Title: arpc1a, Actin-related protein 2/3 complex subunit, Danio rerio

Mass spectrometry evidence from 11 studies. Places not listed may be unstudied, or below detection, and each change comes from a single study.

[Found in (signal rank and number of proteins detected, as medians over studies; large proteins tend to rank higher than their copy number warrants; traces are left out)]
  PAC2 cells | #870 of 6400 (1 study)
  ventricle | #1000 of 5000 (1 study)
  atrium | #1100 of 5300 (1 study)
  liver | #1100 of 5200 (1 study)
  telencephalon | #430 of 700 (1 study)
  larval trunk | #1700 of 5700 (1 study)
  embryo | #1900 of 5700 (2 studies, 840 to 3000)
  sperm | #1800 of 4700 (1 study)
  endothelial cells | #1300 of 2000 (1 study)
  larva | #3700 of 6000 (1 study)

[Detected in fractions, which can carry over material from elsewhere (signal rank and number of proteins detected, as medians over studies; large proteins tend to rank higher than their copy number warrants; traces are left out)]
  lens, nucleus | #410 of 1500 (1 study)